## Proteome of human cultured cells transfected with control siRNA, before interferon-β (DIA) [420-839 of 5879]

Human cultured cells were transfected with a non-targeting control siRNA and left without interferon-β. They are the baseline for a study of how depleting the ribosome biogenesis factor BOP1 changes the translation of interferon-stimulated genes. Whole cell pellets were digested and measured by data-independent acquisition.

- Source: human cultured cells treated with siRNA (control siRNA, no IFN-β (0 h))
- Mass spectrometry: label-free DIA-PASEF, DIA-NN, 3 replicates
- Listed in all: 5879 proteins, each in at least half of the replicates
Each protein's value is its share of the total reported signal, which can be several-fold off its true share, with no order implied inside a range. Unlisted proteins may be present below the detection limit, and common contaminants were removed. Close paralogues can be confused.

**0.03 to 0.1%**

| gene | protein name |
| --- | --- |
| ABCC2 | ATP-binding cassette sub-family C member 2 |
| ACADVL | Very long-chain specific acyl-CoA dehydrogenase, mitochondrial |
| ACIN1 | Apoptotic chromatin condensation inducer in the nucleus |
| ACO2 | Aconitate hydratase, mitochondrial |
| ACOT9 | Acyl-coenzyme A thioesterase 9, mitochondrial |
| ACTN1 | Alpha-actinin-1 |
| ACTR3 | Actin-related protein 3 |
| ADAM9 | Disintegrin and metalloproteinase domain-containing protein 9 |
| AIFM1 | Apoptosis-inducing factor 1, mitochondrial |
| ALDH3A2 | Aldehyde dehydrogenase family 3 member A2 |
| ANXA11 | Annexin A11 |
| ANXA7 | Annexin A7 |
| API5 | Apoptosis inhibitor 5 |
| APP | Amyloid-beta precursor protein |
| ARF3/ARF1 | ADP-ribosylation factor 3 |
| ARF4 | ADP-ribosylation factor 4 |
| ARHGDIA | Rho GDP-dissociation inhibitor 1 |
| ARL8B | ADP-ribosylation factor-like protein 8B |
| ARPC3 | Actin-related protein 2/3 complex subunit 3 |
| ATP1A1 | Sodium/potassium-transporting ATPase subunit alpha-1 |
| ATP1B1 | Sodium/potassium-transporting ATPase subunit beta-1 |
| ATP2B1 | Plasma membrane calcium-transporting ATPase 1 |
| ATP5F1E/ATP5F1EP2 | ATP synthase F(1) complex subunit epsilon, mitochondrial |
| ATP5PD | ATP synthase peripheral stalk subunit d, mitochondrial |
| ATP6V1A | V-type proton ATPase catalytic subunit A |
| BCAT2 | Branched-chain-amino-acid aminotransferase, mitochondrial |
| BLVRB | Flavin reductase (NADPH) |
| BUB3 | Mitotic checkpoint protein BUB3 |
| C3 | Complement C3 |
| CALM1/CALM2/CALM3 | Calmodulin-1 |
| CAPNS1 | Calpain small subunit 1 |
| CAT | Catalase |
| CBX3 | Chromobox protein homolog 3 |
| CCT2 | T-complex protein 1 subunit beta |
| CCT3 | T-complex protein 1 subunit gamma |
| CCT4 | T-complex protein 1 subunit delta |
| CCT6A | T-complex protein 1 subunit zeta |
| CCT7 | T-complex protein 1 subunit eta |
| CCT8 | T-complex protein 1 subunit theta |
| CD151 | CD151 antigen |
| CD47 | Leukocyte surface antigen CD47 |
| CELF1 | CUGBP Elav-like family member 1 |
| CHMP4B | Charged multivesicular body protein 4b |
| CISD2 | CDGSH iron-sulfur domain-containing protein 2 |
| CLIC1 | Chloride intracellular channel protein 1 |
| CLTA | Clathrin light chain A |
| CMPK1 | UMP-CMP kinase |
| CNN3 | Calponin-3 |
| CNTN1 | Contactin-1 |
| COA6 | Cytochrome c oxidase assembly factor 6 homolog |
| COPB2 | Coatomer subunit beta' |
| CPS1 | Carbamoyl-phosphate synthase [ammonia], mitochondrial |
| CPT1A | Carnitine O-palmitoyltransferase 1, liver isoform |
| CTNNA1 | Catenin alpha-1 |
| CTNND1 | Catenin delta-1 |
| CXCL5 | C-X-C motif chemokine 5 |
| CYB5R3 | NADH-cytochrome b5 reductase 3 |
| CYC1 | Cytochrome c1, heme protein, mitochondrial |
| DAD1 | Dolichyl-diphosphooligosaccharide--protein glycosyltransferase subunit DAD1 |
| DDOST | Dolichyl-diphosphooligosaccharide--protein glycosyltransferase 48 kDa subunit |
| DDX21 | Nucleolar RNA helicase 2 |
| DDX39A | ATP-dependent RNA helicase DDX39A |
| DDX3X | ATP-dependent RNA helicase DDX3X |
| DDX6 | Probable ATP-dependent RNA helicase DDX6 |
| DECR1 | 2,4-dienoyl-CoA reductase [(3E)-enoyl-CoA-producing], mitochondrial |
| DEK | Protein DEK |
| DHCR7 | 7-dehydrocholesterol reductase |
| DIABLO | Diablo IAP-binding mitochondrial protein |
| DKC1 | H/ACA ribonucleoprotein complex subunit DKC1 |
| DNAJA2 | DnaJ homolog subfamily A member 2 |
| DPM3 | Dolichol-phosphate mannosyltransferase subunit 3 |
| DPYSL2 | Dihydropyrimidinase-related protein 2 |
| ECHS1 | Enoyl-CoA hydratase, mitochondrial |
| ECI1 | Enoyl-CoA delta isomerase 1, mitochondrial |
| EEF1D | Elongation factor 1-delta |
| EHD2 | EH domain-containing protein 2 |
| EIF3E | Eukaryotic translation initiation factor 3 subunit E |
| EIF4G1 | Eukaryotic translation initiation factor 4 gamma 1 |
| ELAVL1 | ELAV-like protein 1 |
| EMD | Emerin |
| EPRS1 | Bifunctional glutamate/proline--tRNA ligase |
| ERGIC1 | Endoplasmic reticulum-Golgi intermediate compartment protein 1 |
| ERLIN2 | Erlin-2 |
| ERMP1 | Endoplasmic reticulum metallopeptidase 1 |
| FAF2 | FAS-associated factor 2 |
| FAM162A | Protein FAM162A |
| FASN | Fatty acid synthase |
| FAU | Ubiquitin-like FUBI-ribosomal protein eS30 fusion protein |
| FDXR | NADPH:adrenodoxin oxidoreductase, mitochondrial |
| FKBP2 | Peptidyl-prolyl cis-trans isomerase FKBP2 |
| FTH1 | Ferritin heavy chain |
| FTSJ3 | pre-rRNA 2'-O-ribose RNA methyltransferase FTSJ3 |
| FUBP1 | Far upstream element-binding protein 1 |
| FUBP3 | Far upstream element-binding protein 3 |
| G3BP1 | Ras GTPase-activating protein-binding protein 1 |
| GALNT2 | Polypeptide N-acetylgalactosaminyltransferase 2 |
| GBA1 | Lysosomal acid glucosylceramidase |
| GHITM | Growth hormone-inducible transmembrane protein |
| GNAI1 | Guanine nucleotide-binding protein G(i) subunit alpha-1 |
| GNB2 | Guanine nucleotide-binding protein G(I)/G(S)/G(T) subunit beta-2 |
| GNL3 | Guanine nucleotide-binding protein-like 3 |
| GPX8 | Probable glutathione peroxidase 8 |
| GSR | Glutathione reductase, mitochondrial |
| GSTK1 | Glutathione S-transferase kappa 1 |
| H1-0 | Histone H1.0 |
| H3C1/H3-3A/H3-4/… | Histone H3.1 |
| HACD3 | Very-long-chain (3R)-3-hydroxyacyl-CoA dehydratase 3 |
| HDGF | Hepatoma-derived growth factor |
| HKDC1 | Hexokinase HKDC1 |
| HMGA1 | High mobility group protein HMG-I/HMG-Y |
| HMOX1 | Heme oxygenase 1 |
| HNRNPA3 | Heterogeneous nuclear ribonucleoprotein A3 |
| HNRNPAB | Heterogeneous nuclear ribonucleoprotein A/B |
| HNRNPDL | Heterogeneous nuclear ribonucleoprotein D-like |
| HNRNPUL1 | Heterogeneous nuclear ribonucleoprotein U-like protein 1 |
| IDH2 | Isocitrate dehydrogenase [NADP], mitochondrial |
| IGF2BP3 | Insulin-like growth factor 2 mRNA-binding protein 3 |
| ILF2 | Interleukin enhancer-binding factor 2 |
| IMPDH2 | Inosine-5'-monophosphate dehydrogenase 2 |
| IPO7 | Importin-7 |
| IQGAP1 | Ras GTPase-activating-like protein IQGAP1 |
| ITGA2 | Integrin alpha-2 |
| ITM2B | Integral membrane protein 2B |
| KPNB1 | Importin subunit beta-1 |
| KYNU | Kynureninase |
| LACTB2 | Endoribonuclease LACTB2 |
| LAMB1 | Laminin subunit beta-1 |
| LMAN1 | Protein ERGIC-53 |
| LMAN2 | Vesicular integral-membrane protein VIP36 |
| M6PR | Cation-dependent mannose-6-phosphate receptor |
| MAP1LC3B2/MAP1LC3B | Microtubule-associated protein 1 light chain 3 beta 2 |
| MARCKS | Myristoylated alanine-rich C-kinase substrate |
| MCU | Calcium uniporter protein, mitochondrial |
| MDH1 | Malate dehydrogenase, cytoplasmic |
| MLEC | Malectin |
| MOGS | Mannosyl-oligosaccharide glucosidase |
| MPDU1 | Mannose-P-dolichol utilization defect 1 protein |
| MPZL1 | Myelin protein zero-like protein 1 |
| MRPL12 | Large ribosomal subunit protein bL12m |
| MRPL23 | Large ribosomal subunit protein uL23m |
| MRPL38 | Large ribosomal subunit protein mL38 |
| MRPL50 | Large ribosomal subunit protein mL50 |
| MRPS18A | Large ribosomal subunit protein mL66 |
| MRPS2 | Small ribosomal subunit protein uS2m |
| MRTFB | Myocardin-related transcription factor B |
| MTDH | Protein LYRIC |
| MTHFD1 | C-1-tetrahydrofolate synthase, cytoplasmic |
| MYBBP1A | Myb-binding protein 1A |
| MYH10 | Myosin-10 |
| MYO1C | Unconventional myosin-Ic |
| NAT10 | RNA cytidine acetyltransferase |
| NCEH1 | Neutral cholesterol ester hydrolase 1 |
| NDUFA13 | NADH dehydrogenase [ubiquinone] 1 alpha subcomplex subunit 13 |
| NDUFA4 | Cytochrome c oxidase subunit NDUFA4 |
| NDUFB1 | NADH dehydrogenase [ubiquinone] 1 beta subcomplex subunit 1 |
| NDUFB3 | NADH dehydrogenase [ubiquinone] 1 beta subcomplex subunit 3 |
| NDUFB4 | NADH dehydrogenase [ubiquinone] 1 beta subcomplex subunit 4 |
| NME2 | Nucleoside diphosphate kinase B |
| NOLC1 | Nucleolar and coiled-body phosphoprotein 1 |
| NOMO1 | BOS complex subunit NOMO1 |
| NOP2 | 28S rRNA (cytosine(4447)-C(5))-methyltransferase |
| NOP56 | Nucleolar protein 56 |
| NSDHL | Sterol-4-alpha-carboxylate 3-dehydrogenase, decarboxylating |
| NUCB1 | Nucleobindin-1 |
| NUCKS1 | Nuclear ubiquitous casein and cyclin-dependent kinase substrate 1 |
| NUDT21 | Cleavage and polyadenylation specificity factor subunit 5 |
| NUP155 | Nuclear pore complex protein Nup155 |
| OCIAD1 | OCIA domain-containing protein 1 |
| OTUB1 | Ubiquitin thioesterase OTUB1 |
| OXA1L | Mitochondrial inner membrane protein OXA1L |
| PAFAH1B2 | Platelet-activating factor acetylhydrolase IB subunit alpha2 |
| PAFAH1B3 | Platelet-activating factor acetylhydrolase IB subunit alpha1 |
| PARP1 | Poly [ADP-ribose] polymerase 1 |
| PCK2 | Phosphoenolpyruvate carboxykinase [GTP], mitochondrial |
| PDCD6IP | Programmed cell death 6-interacting protein |
| PDHA1 | Pyruvate dehydrogenase E1 component subunit alpha, somatic form, mitochondrial |
| PDHB | Pyruvate dehydrogenase E1 component subunit beta, mitochondrial |
| PDIA5 | Protein disulfide-isomerase A5 |
| PDLIM1 | PDZ and LIM domain protein 1 |
| PEBP1 | Phosphatidylethanolamine-binding protein 1 |
| PFKP | ATP-dependent 6-phosphofructokinase, platelet type |
| PGAM1 | Phosphoglycerate mutase 1 |
| PGAM5 | Serine/threonine-protein phosphatase PGAM5, mitochondrial |
| PGRMC2 | Membrane-associated progesterone receptor component 2 |
| PHGDH | D-3-phosphoglycerate dehydrogenase |
| PLGRKT | Plasminogen receptor (KT) |
| PLIN3 | Perilipin-3 |
| PLSCR1 | Phospholipid scramblase 1 |
| POLD1 | DNA polymerase delta catalytic subunit |
| PON2 | Serum paraoxonase/arylesterase 2 |
| POR | NADPH--cytochrome P450 reductase |
| PPA2 | Inorganic pyrophosphatase 2, mitochondrial |
| PPP2R1A | Serine/threonine-protein phosphatase 2A 65 kDa regulatory subunit A alpha isoform |
| PRAF2 | PRA1 family protein 2 |
| PRPF8 | Pre-mRNA-processing-splicing factor 8 |
| PSMA4 | Proteasome subunit alpha type-4 |
| PSMA5 | Proteasome subunit alpha type-5 |
| PSMB6 | Proteasome subunit beta type-6 |
| PSMC2 | 26S proteasome regulatory subunit 7 |
| PSMC3 | 26S proteasome regulatory subunit 6A |
| PSMD1 | 26S proteasome non-ATPase regulatory subunit 1 |
| PSMD7 | 26S proteasome non-ATPase regulatory subunit 7 |
| PSPC1 | Paraspeckle component 1 |
| PTBP2 | Polypyrimidine tract-binding protein 2 |
| PTCD3 | Small ribosomal subunit protein mS39 |
| PTGES | Prostaglandin E synthase |
| PYCR1 | Pyrroline-5-carboxylate reductase 1, mitochondrial |
| RAB1A | Ras-related protein Rab-1A |
| RAB5A | Ras-related protein Rab-5A |
| RAB7A | Ras-related protein Rab-7a |
| RACK1 | Small ribosomal subunit protein RACK1 |
| RBBP7 | Histone-binding protein RBBP7 |
| RCC1 | Regulator of chromosome condensation |
| RNPS1 | RNA-binding protein with serine-rich domain 1 |
| RPF2 | Ribosome production factor 2 homolog |
| RPL19 | Large ribosomal subunit protein eL19 |
| RPL32 | Large ribosomal subunit protein eL32 |
| RPL35A | Large ribosomal subunit protein eL33 |
| RPL5 | Large ribosomal subunit protein uL18 |
| RPL9 | Large ribosomal subunit protein uL6 |
| RPLP0 | Large ribosomal subunit protein uL10 |
| RPN2 | Dolichyl-diphosphooligosaccharide--protein glycosyltransferase subunit 2 |
| RPS13 | Small ribosomal subunit protein uS15 |
| RPS17 | Small ribosomal subunit protein eS17 |
| RPS27 | Small ribosomal subunit protein eS27 |
| RRBP1 | Ribosome-binding protein 1 |
| RRP12 | RRP12-like protein |
| RUVBL2 | RuvB-like 2 |
| SAMM50 | Sorting and assembly machinery component 50 homolog |
| SAP18 | Histone deacetylase complex subunit SAP18 |
| SARNP | SAP domain-containing ribonucleoprotein |
| SCAMP3 | Secretory carrier-associated membrane protein 3 |
| SCARB2 | Lysosome membrane protein 2 |
| SCO1 | Protein SCO1 homolog, mitochondrial |
| SDCBP | Syntenin-1 |
| SDHA | Succinate dehydrogenase [ubiquinone] flavoprotein subunit, mitochondrial |
| SEC61B | Protein transport protein Sec61 subunit beta |
| SET | Protein SET |
| SF3A1 | Splicing factor 3A subunit 1 |
| SF3B1 | Splicing factor 3B subunit 1 |
| SLC1A5 | Neutral amino acid transporter B(0) |
| SLC25A11 | Mitochondrial 2-oxoglutarate/malate carrier protein |
| SLC25A13 | Electrogenic aspartate/glutamate antiporter SLC25A13, mitochondrial |
| SLC25A24 | Mitochondrial adenyl nucleotide antiporter SLC25A24 |
| SLC35A4 | SLC35A4 upstream open reading frame protein |
| SND1 | Staphylococcal nuclease domain-containing protein 1 |
| SNRPA | U1 small nuclear ribonucleoprotein A |
| SNRPB | Small nuclear ribonucleoprotein-associated proteins B and B' |
| SNU13 | NHP2-like protein 1 |
| SOD1 | Superoxide dismutase [Cu-Zn] |
| SPINT2 | Kunitz-type protease inhibitor 2 |
| SRC | Proto-oncogene tyrosine-protein kinase Src |
| SRRM2 | Serine/arginine repetitive matrix protein 2 |
| SRSF1 | Serine/arginine-rich splicing factor 1 |
| SRSF6 | Serine/arginine-rich splicing factor 6 |
| SRSF7 | Serine/arginine-rich splicing factor 7 |
| SSR1 | Translocon-associated protein subunit alpha |
| SSR4 | Translocon-associated protein subunit delta |
| SSRP1 | FACT complex subunit SSRP1 |
| STIP1 | Stress-induced-phosphoprotein 1 |
| STT3B | Dolichyl-diphosphooligosaccharide--protein glycosyltransferase subunit STT3B |
| SUB1 | Activated RNA polymerase II transcriptional coactivator p15 |
| SUCLA2 | Succinate--CoA ligase [ADP-forming] subunit beta, mitochondrial |
| SUCLG1 | Succinate--CoA ligase [ADP/GDP-forming] subunit alpha, mitochondrial |
| SUCLG2 | Succinate--CoA ligase [GDP-forming] subunit beta, mitochondrial |
| SUMF2 | Inactive C-alpha-formylglycine-generating enzyme 2 |
| SURF4 | Surfeit locus protein 4 |
| SYNGR2 | Synaptogyrin-2 |
| TFG | Protein TFG |
| TFRC | Transferrin receptor protein 1 |
| THRAP3 | Thyroid hormone receptor-associated protein 3 |
| TIAL1 | Nucleolysin TIAR |
| TM9SF2 | Transmembrane 9 superfamily member 2 |
| TMCO1 | Calcium load-activated calcium channel |
| TMED2 | Transmembrane emp24 domain-containing protein 2 |
| TMED4 | Transmembrane emp24 domain-containing protein 4 |
| TMEM109 | Voltage-gated monoatomic cation channel TMEM109 |
| TMPO | Lamina-associated polypeptide 2, isoform alpha |
| TMX1 | Thioredoxin-related transmembrane protein 1 |
| TNFAIP2 | Tumor necrosis factor alpha-induced protein 2 |
| TNS3 | Tensin-3 |
| TOP1 | DNA topoisomerase 1 |
| TOP2A | DNA topoisomerase 2-alpha |
| TPM1 | Tropomyosin alpha-1 chain |
| TPM3 | Tropomyosin alpha-3 chain |
| TPR | Nucleoprotein TPR |
| TRAM1 | Translocating chain-associated membrane protein 1 |
| TRIM28 | Transcription intermediary factor 1-beta |
| TRMT10C | tRNA methyltransferase 10 homolog C |
| TST | Thiosulfate sulfurtransferase |
| TUBB6 | Tubulin beta-6 chain |
| TUT4 | Terminal uridylyltransferase 4 |
| TXNDC12 | Thioredoxin domain-containing protein 12 |
| U2AF2 | Splicing factor U2AF 65 kDa subunit |
| UBE2M | NEDD8-conjugating enzyme Ubc12 |
| UBTF | Nucleolar transcription factor 1 |
| UQCRC2 | Cytochrome b-c1 complex subunit 2, mitochondrial |
| UQCRH | Cytochrome b-c1 complex subunit 6, mitochondrial |
| VAPA | Vesicle-associated membrane protein-associated protein A |
| WBP2 | WW domain-binding protein 2 |
| WDR18 | WD repeat-containing protein 18 |
| YWHAG | 14-3-3 protein gamma |
| ZNF638 | Zinc finger protein 638 |

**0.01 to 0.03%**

| gene | protein name |
| --- | --- |
| ACADM | Medium-chain specific acyl-CoA dehydrogenase, mitochondrial |
| ACOT1 | Acyl-coenzyme A thioesterase 1 |
| ACP1 | Low molecular weight phosphotyrosine protein phosphatase |
| ACP2 | Lysosomal acid phosphatase |
| ACSL3 | Fatty acid CoA ligase Acsl3 |
| ACTR2 | Actin-related protein 2 |
| AFG3L2 | Mitochondrial inner membrane m-AAA protease component AFG3L2 |
| ANP32B | Acidic leucine-rich nuclear phosphoprotein 32 family member B |
| ANXA3 | Annexin A3 |
| APEX1 | DNA repair nuclease/redox regulator APEX1 |
| APOL2 | Apolipoprotein L2 |
| ATP6V0D1 | V-type proton ATPase subunit d 1 |
| ATP6V1E1 | V-type proton ATPase subunit E 1 |
| BCLAF1 | Bcl-2-associated transcription factor 1 |
| CAPZA2 | F-actin-capping protein subunit alpha-2 |
| CBR1 | Carbonyl reductase [NADPH] 1 |
| CCAR2 | Cell cycle and apoptosis regulator protein 2 |
| CCDC47 | PAT complex subunit CCDC47 |
| CGAS | Cyclic GMP-AMP synthase |
| COPA | Coatomer subunit alpha |
| COX7A2L | Cytochrome c oxidase subunit 7A2-like, mitochondrial |
| CPD | Carboxypeptidase D |
| CPOX | Oxygen-dependent coproporphyrinogen-III oxidase, mitochondrial |
| CYB5A | Cytochrome b5 |
| DAZAP1 | DAZ-associated protein 1 |
| DHX15 | ATP-dependent RNA helicase DHX15 |
| DLAT | Dihydrolipoyllysine-residue acetyltransferase component of pyruvate dehydrogenase complex, mitochondrial |
| DNAJA3 | DnaJ homolog subfamily A member 3, mitochondrial |
| DSG2 | Desmoglein-2 |
| DSTN | Destrin |
| EBNA1BP2 | Probable rRNA-processing protein EBP2 |
| EIF2S2 | Eukaryotic translation initiation factor 2 subunit 2 |
| EIF2S3 | Eukaryotic translation initiation factor 2 subunit 3 |
| EIF3A | Eukaryotic translation initiation factor 3 subunit A |
| EIF4A3 | Eukaryotic initiation factor 4A-III |
| EPHA2 | Ephrin type-A receptor 2 |
| ERO1A | ERO1-like protein alpha |
| EZR | Ezrin |
| FAM91A1 | Protein FAM91A1 |
| FKBP9 | Peptidyl-prolyl cis-trans isomerase FKBP9 |
| FLOT1 | Flotillin-1 |
| GCN1 | Stalled ribosome sensor GCN1 |
| GMPS | GMP synthase [glutamine-hydrolyzing] |
| HADH | Hydroxyacyl-coenzyme A dehydrogenase, mitochondrial |
| HSPH1 | Heat shock protein 105 kDa |
| IARS1 | Isoleucine--tRNA ligase, cytoplasmic |
| IARS2 | Isoleucine--tRNA ligase, mitochondrial |
| IGF2BP1 | Insulin-like growth factor 2 mRNA-binding protein 1 |
| LBR | Delta(14)-sterol reductase LBR |
| LONP1 | Lon protease homolog, mitochondrial |
| MAVS | Mitochondrial antiviral-signaling protein |
| MPST | 3-mercaptopyruvate sulfurtransferase |
| MRPL22 | Large ribosomal subunit protein uL22m |
| MRPL47 | Large ribosomal subunit protein uL29m |
| MRPL53 | Large ribosomal subunit protein mL53 |
| MRPS22 | Small ribosomal subunit protein mS22 |
| MRPS28 | Small ribosomal subunit protein bS1m |
| MTA2 | Metastasis-associated protein MTA2 |
| MTCH1 | Mitochondrial carrier homolog 1 |
| MTCH2 | Mitochondrial carrier homolog 2 |
| MYO1B | Unconventional myosin-Ib |
| NCLN | BOS complex subunit NCLN |
| NDUFAB1 | Acyl carrier protein, mitochondrial |
| NOP58 | Nucleolar protein 58 |
| NUP205 | Nuclear pore complex protein Nup205 |
| PDCD6 | Programmed cell death protein 6 |
| PEAK1 | Inactive tyrosine-protein kinase PEAK1 |
| PEF1 | Peflin |
| PES1 | Pescadillo homolog |
| PFDN2 | Prefoldin subunit 2 |
| PFN2 | Profilin-2 |
| PITRM1 | Presequence protease, mitochondrial |
| PLS3 | Plastin-3 |
| PPP1CA | Serine/threonine-protein phosphatase PP1-alpha catalytic subunit |
| PRKAR2A | cAMP-dependent protein kinase type II-alpha regulatory subunit |
| PRMT1 | Protein arginine N-methyltransferase 1 |
| PSMA6 | Proteasome subunit alpha type-6 |
| PSMB4 | Proteasome subunit beta type-4 |
| PSMC1 | 26S proteasome regulatory subunit 4 |
| PSME1 | Proteasome activator complex subunit 1 |
| PUM3 | Pumilio homolog 3 |
| PYCR2 | Pyrroline-5-carboxylate reductase 2 |
| RAB18 | Ras-related protein Rab-18 |
| RALY | RNA-binding protein Raly |
| RBMS2 | RNA-binding motif, single-stranded-interacting protein 2 |
| RPL11 | Large ribosomal subunit protein uL5 |
| RPL36A | Large ribosomal subunit protein eL42 |
| RPS10 | Small ribosomal subunit protein eS10 |
| SCARB1 | Scavenger receptor class B member 1 |
| SCCPDH | Saccharopine dehydrogenase-like oxidoreductase |
| SCRIB | Protein scribble homolog |
| SDHB | Succinate dehydrogenase [ubiquinone] iron-sulfur subunit, mitochondrial |
| SEC61A1 | Protein transport protein Sec61 subunit alpha isoform 1 |
| SLC12A2 | Solute carrier family 12 member 2 |
| SLC35F6 | Solute carrier family 35 member F6 |
| SLIRP | SRA stem-loop-interacting RNA-binding protein, mitochondrial |
| SNRPD3 | Small nuclear ribonucleoprotein Sm D3 |
| SNRPE | Small nuclear ribonucleoprotein E |
| SPNS1 | Protein spinster homolog 1 |
| SRSF11 | Serine/arginine-rich splicing factor 11 |
| STT3A | Dolichyl-diphosphooligosaccharide--protein glycosyltransferase subunit STT3A |
| TBCB | Tubulin-folding cofactor B |
| TCOF1 | Treacle protein |
| TIMM13 | Mitochondrial import inner membrane translocase subunit Tim13 |
| TM9SF3 | Transmembrane 9 superfamily member 3 |
| TM9SF4 | Transmembrane 9 superfamily member 4 |
| TMEM11 | Transmembrane protein 11, mitochondrial |
| TMEM65 | Transmembrane protein 65 |
| TMEM70 | Transmembrane protein 70, mitochondrial |
| TOMM40 | Mitochondrial import receptor subunit TOM40 homolog |
| TOMM5 | Mitochondrial import receptor subunit TOM5 homolog |
| TOR1AIP2 | Torsin-1A-interacting protein 2 |
| U2SURP | U2 snRNP-associated SURP motif-containing protein |
| UBE2N | Ubiquitin-conjugating enzyme E2 N |
| UQCR10 | Cytochrome b-c1 complex subunit 9 |
| VDAC3 | Non-selective voltage-gated ion channel VDAC3 |
| XRN2 | 5'-3' exoribonuclease 2 |